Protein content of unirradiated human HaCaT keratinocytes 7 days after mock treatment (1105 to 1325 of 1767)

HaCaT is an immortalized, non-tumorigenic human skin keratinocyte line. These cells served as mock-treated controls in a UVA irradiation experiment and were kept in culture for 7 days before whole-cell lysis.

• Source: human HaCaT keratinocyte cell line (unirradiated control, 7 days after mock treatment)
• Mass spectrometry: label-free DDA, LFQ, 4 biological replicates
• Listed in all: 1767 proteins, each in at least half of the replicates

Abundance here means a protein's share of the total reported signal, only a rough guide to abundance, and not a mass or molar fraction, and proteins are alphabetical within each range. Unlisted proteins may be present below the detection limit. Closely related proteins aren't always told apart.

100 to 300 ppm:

| gene | protein name |
| --- | --- |
| AFAP1L2 | Actin filament-associated protein 1-like 2 |
| AGK | Acylglycerol kinase, mitochondrial |
| ATP6V1E1 | V-type proton ATPase subunit E 1 |
| CDK5 | Cyclin-dependent kinase 5 |
| CLIC4 | Chloride intracellular channel protein 4 |
| CPSF7 | Cleavage and polyadenylation specificity factor subunit 7 |
| DIAPH1 | Protein diaphanous homolog 1 |
| FMR1 | Fragile X messenger ribonucleoprotein 1 |
| GNG12 | Guanine nucleotide-binding protein G(I)/G(S)/G(O) subunit gamma-12 |
| KIF5B | Kinesin-1 heavy chain |
| MPI | Mannose-6-phosphate isomerase |
| PMPCA | Mitochondrial-processing peptidase subunit alpha |
| PPP1R13L | RelA-associated inhibitor |
| RPL34 | Large ribosomal subunit protein eL34 |
| SCRN1 | Secernin-1 |
| SF3B6 | Splicing factor 3B subunit 6 |
| SMARCC2 | SWI/SNF complex subunit SMARCC2 |
| SUGT1 | Protein SGT1 homolog |
| SUMF2 | Inactive C-alpha-formylglycine-generating enzyme 2 |
| THOP1 | Thimet oligopeptidase |

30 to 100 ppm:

| gene | protein |
| --- | --- |
| ABHD11 | sn-1-specific diacylglycerol lipase ABHD11 |
| ABI1 | Abl interactor 1 |
| ACOT9 | Acyl-coenzyme A thioesterase 9, mitochondrial |
| ACSL3 | Fatty acid CoA ligase Acsl3 |
| ADAR | Double-stranded RNA-specific adenosine deaminase |
| AIP | AH receptor-interacting protein |
| ALDH16A1 | Aldehyde dehydrogenase family 16 member A1 |
| ALDH4A1 | Delta-1-pyrroline-5-carboxylate dehydrogenase, mitochondrial |
| AP2A2 | AP-2 complex subunit alpha-2 |
| AP2M1 | AP-2 complex subunit mu |
| APEH | Acylamino-acid-releasing enzyme |
| ARF6 | ADP-ribosylation factor 6 |
| ATAD3A | ATPase family AAA domain-containing protein 3A |
| ATP1B1 | Sodium/potassium-transporting ATPase subunit beta-1 |
| ATP2A2 | Sarcoplasmic/endoplasmic reticulum calcium ATPase 2 |
| ATP5MK | ATP synthase F(0) complex subunit k, mitochondrial |
| BACC1 | BPTF-associated chromatin complex component 1 |
| BCCIP | BRCA2 and CDKN1A-interacting protein |
| BROX | BRO1 domain-containing protein BROX |
| BZW2 | eIF5-mimic protein 1 |
| C11orf54 | Ester hydrolase C11orf54 |
| CARS1 | Cysteine--tRNA ligase, cytoplasmic |
| CCAR1 | Cell division cycle and apoptosis regulator protein 1 |
| CCDC6 | Coiled-coil domain-containing protein 6 |
| CD109 | CD109 antigen |
| CDA | Cytidine deaminase |
| CDC5L | Cell division cycle 5-like protein |
| CDH3 | Cadherin-3 |
| CELF1 | CUGBP Elav-like family member 1 |
| CIAPIN1 | Anamorsin |
| CLTB | Clathrin light chain B |
| COPS6 | COP9 signalosome complex subunit 6 |
| CPOX | Oxygen-dependent coproporphyrinogen-III oxidase, mitochondrial |
| CSNK1A1 | Casein kinase I isoform alpha |
| CTNNBL1 | Beta-catenin-like protein 1 |
| CTSC | Dipeptidyl peptidase 1 |
| CYFIP1 | Cytoplasmic FMR1-interacting protein 1 |
| DBT | Lipoamide acyltransferase component of branched-chain alpha-keto acid dehydrogenase complex, mitochondrial |
| DCTN2 | Dynactin subunit 2 |
| DDX19A | ATP-dependent RNA helicase DDX19A |
| DDX39A | ATP-dependent RNA helicase DDX39A |
| DDX42 | ATP-dependent RNA helicase DDX42 |
| DKC1 | H/ACA ribonucleoprotein complex subunit DKC1 |
| DNAJB1 | DnaJ homolog subfamily B member 1 |
| DNM1L | Dynamin-1-like protein |
| DNPEP | Aspartyl aminopeptidase |
| DPM1 | Dolichol-phosphate mannosyltransferase subunit 1 |
| DPYSL3 | Dihydropyrimidinase-related protein 3 |
| DTYMK | Thymidylate kinase |
| DUT | Deoxyuridine 5'-triphosphate nucleotidohydrolase, mitochondrial |
| ECI2 | Enoyl-CoA delta isomerase 2 |
| EIF2A | Eukaryotic translation initiation factor 2A |
| EIF3M | Eukaryotic translation initiation factor 3 subunit M |
| EIF4A2 | Eukaryotic initiation factor 4A-II |
| EIF5B | Eukaryotic translation initiation factor 5B |
| ENAH | Protein enabled homolog |
| EXOSC6 | Exosome complex component MTR3 |
| FAH | Fumarylacetoacetase |
| FAM162A | Protein FAM162A |
| FKBP15 | FK506-binding protein 15 |
| FLOT1 | Flotillin-1 |
| FTH1 | Ferritin heavy chain |
| FXR1 | RNA-binding protein FXR1 |
| GCN1 | Stalled ribosome sensor GCN1 |
| GCSH | Glycine cleavage system H protein, mitochondrial |
| GDI1 | Rab GDP dissociation inhibitor alpha |
| GET3 | ATPase GET3 |
| GFUS | GDP-L-fucose synthase |
| GLUL | Glutamine synthetase |
| GMDS | GDP-mannose 4,6 dehydratase |
| GNAS | Guanine nucleotide-binding protein G(s) subunit alpha isoforms short |
| GNPNAT1 | Glucosamine 6-phosphate N-acetyltransferase |
| GPX1 | Glutathione peroxidase 1 |
| GPX4 | Phospholipid hydroperoxide glutathione peroxidase GPX4 |
| GRPEL1 | GrpE protein homolog 1, mitochondrial |
| H1-1 | Histone H1.1 |
| HAT1 | Histone acetyltransferase type B catalytic subunit |
| HDLBP | Vigilin |
| HTATSF1 | 17S U2 SnRNP complex component HTATSF1 |
| IGF2BP2 | Insulin-like growth factor 2 mRNA-binding protein 2 |
| IRF2BP2 | Interferon regulatory factor 2-binding protein 2 |
| IST1 | IST1 homolog |
| ISYNA1 | Inositol-3-phosphate synthase 1 |
| IVD | Isovaleryl-CoA dehydrogenase, mitochondrial |
| KPNA3 | Importin subunit alpha-4 |
| KPNA6 | Importin subunit alpha-7 |
| LAMA3 | Laminin subunit alpha-3 |
| LAMB3 | Laminin subunit beta-3 |
| LAMTOR1 | Ragulator complex protein LAMTOR1 |
| LARS1 | Leucine--tRNA ligase, cytoplasmic |
| LMAN2 | Vesicular integral-membrane protein VIP36 |
| LRRC59 | Leucine-rich repeat-containing protein 59 |
| LRRFIP1 | Leucine-rich repeat flightless-interacting protein 1 |
| MACROD1 | ADP-ribose glycohydrolase MACROD1 |
| MAVS | Mitochondrial antiviral-signaling protein |
| MEAK7 | MTOR-associated protein MEAK7 |
| MGME1 | Mitochondrial genome maintenance exonuclease 1 |
| MICOS13 | MICOS complex subunit MIC13 |
| MRE11 | Double-strand break repair protein MRE11 |
| MRPL1 | Large ribosomal subunit protein uL1m |
| MRPL15 | Large ribosomal subunit protein uL15m |
| MRPL28 | Large ribosomal subunit protein bL28m |
| MRPL4 | Large ribosomal subunit protein uL4m |
| MRPL49 | Large ribosomal subunit protein mL49 |
| MRPL53 | Large ribosomal subunit protein mL53 |
| MRPS22 | Small ribosomal subunit protein mS22 |
| MYO18A | Unconventional myosin-XVIIIa |
| MYO1C | Unconventional myosin-Ic |
| NAE1 | NEDD8-activating enzyme E1 regulatory subunit |
| NAGK | N-acetyl-D-glucosamine kinase |
| NAXE | NAD(P)H-hydrate epimerase |
| NDRG3 | Protein NDRG3 |
| NDUFA7 | NADH dehydrogenase [ubiquinone] 1 alpha subcomplex subunit 7 |
| NDUFS2 | NADH dehydrogenase [ubiquinone] iron-sulfur protein 2, mitochondrial |
| NOP56 | Nucleolar protein 56 |
| NOP58 | Nucleolar protein 58 |
| NSUN2 | RNA cytosine C(5)-methyltransferase NSUN2 |
| NUP214 | Nuclear pore complex protein Nup214 |
| NUP93 | Nuclear pore complex protein Nup93 |
| PACSIN2 | Protein kinase C and casein kinase substrate in neurons protein 2 |
| PACSIN3 | Protein kinase C and casein kinase substrate in neurons protein 3 |
| PCYOX1 | Prenylcysteine oxidase 1 |
| PCYT1A | Choline-phosphate cytidylyltransferase A |
| PDCD10 | Programmed cell death protein 10 |
| PDCD6 | Programmed cell death protein 6 |
| PDLIM4 | PDZ and LIM domain protein 4 |
| PFAS | Phosphoribosylformylglycinamidine synthase |
| PIN1 | Peptidyl-prolyl cis-trans isomerase NIMA-interacting 1 |
| PIN4 | Peptidyl-prolyl cis-trans isomerase NIMA-interacting 4 |
| PIP4K2C | Phosphatidylinositol 5-phosphate 4-kinase type-2 gamma |
| PLCB3 | 1-phosphatidylinositol 4,5-bisphosphate phosphodiesterase beta-3 |
| PLXNB2 | Plexin-B2 |
| PMPCB | Mitochondrial-processing peptidase subunit beta |
| PNN | Pinin |
| POLDIP2 | Polymerase delta-interacting protein 2 |
| POLR1C | DNA-directed RNA polymerases I and III subunit RPAC1 |
| PPIH | Peptidyl-prolyl cis-trans isomerase H |
| PPM1G | Protein phosphatase 1G |
| PPME1 | Protein phosphatase methylesterase 1 |
| PPP1R12A | Protein phosphatase 1 regulatory subunit 12A |
| PPP1R8 | Nuclear inhibitor of protein phosphatase 1 |
| PRMT1 | Protein arginine N-methyltransferase 1 |
| PRPF31 | U4/U6 small nuclear ribonucleoprotein Prp31 |
| PRPF40A | Pre-mRNA-processing factor 40 homolog A |
| PSMD13 | 26S proteasome non-ATPase regulatory subunit 13 |
| PSMD6 | 26S proteasome non-ATPase regulatory subunit 6 |
| PSME3 | Proteasome activator complex subunit 3 |
| PURA | Transcriptional activator protein Pur-alpha |
| PWP2 | Periodic tryptophan protein 2 homolog |
| RANBP2 | E3 SUMO-protein ligase RanBP2 |
| RBM4/RBM4B | RNA-binding protein 4 |
| RHOG | Rho-related GTP-binding protein RhoG |
| RPL29 | Large ribosomal subunit protein eL29 |
| RRBP1 | Ribosome-binding protein 1 |
| RSU1 | Ras suppressor protein 1 |
| S100P | Protein S100-P |
| SAE1 | SUMO-activating enzyme subunit 1 |
| SEC23A | Protein transport protein Sec23A |
| SEPHS1 | Selenide, water dikinase 1 |
| SF3B5 | Splicing factor 3B subunit 5 |
| SGTA | Small glutamine-rich tetratricopeptide repeat-containing protein alpha |
| SLFN5 | Schlafen family member 5 |
| SLK | STE20-like serine/threonine-protein kinase |
| SLTM | SAFB-like transcription modulator |
| SMS | Spermine synthase |
| SNW1 | SNW domain-containing protein 1 |
| SPINT1 | Kunitz-type protease inhibitor 1 |
| SRSF11 | Serine/arginine-rich splicing factor 11 |
| SSH3 | Protein phosphatase Slingshot homolog 3 |
| SSR4 | Translocon-associated protein subunit delta |
| STK39 | STE20/SPS1-related proline-alanine-rich protein kinase |
| STXBP2 | Syntaxin-binding protein 2 |
| SUCLG2 | Succinate--CoA ligase [GDP-forming] subunit beta, mitochondrial |
| TBL1XR1 | F-box-like/WD repeat-containing protein TBL1XR1 |
| TCEA1 | Transcription elongation factor A protein 1 |
| TCOF1 | Treacle protein |
| TECR | Very-long-chain enoyl-CoA reductase |
| TIMM8A | Mitochondrial import inner membrane translocase subunit Tim8 A |
| TKFC | Triokinase/FMN cyclase |
| TM9SF3 | Transmembrane 9 superfamily member 3 |
| TNS3 | Tensin-3 |
| TOMM34 | Mitochondrial import receptor subunit TOM34 |
| TP53BP1 | TP53-binding protein 1 |
| TRAP1 | Heat shock protein 75 kDa, mitochondrial |
| TRMT61A | tRNA (adenine(58)-N(1))-methyltransferase catalytic subunit TRMT61A |
| TWF2 | Twinfilin-2 |
| TXNDC12 | Thioredoxin domain-containing protein 12 |
| TXNRD2 | Thioredoxin reductase 2, mitochondrial |
| U2SURP | U2 snRNP-associated SURP motif-containing protein |
| UBA5 | Ubiquitin-like modifier-activating enzyme 5 |
| UBAP2L | Ubiquitin-associated protein 2-like |
| UBE2M | NEDD8-conjugating enzyme Ubc12 |
| UGGT1 | UDP-glucose:glycoprotein glucosyltransferase 1 |
| UNC45A | Protein unc-45 homolog A |
| UPF1 | Regulator of nonsense transcripts 1 |
| USO1 | General vesicular transport factor p115 |
| VAV2 | Guanine nucleotide exchange factor VAV2 |
| VPS26A | Vacuolar protein sorting-associated protein 26A |
| WASF2 | Actin-binding protein WASF2 |
| ZC3HAV1 | Zinc finger CCCH-type antiviral protein 1 |
| ZNF326 | DBIRD complex subunit ZNF326 |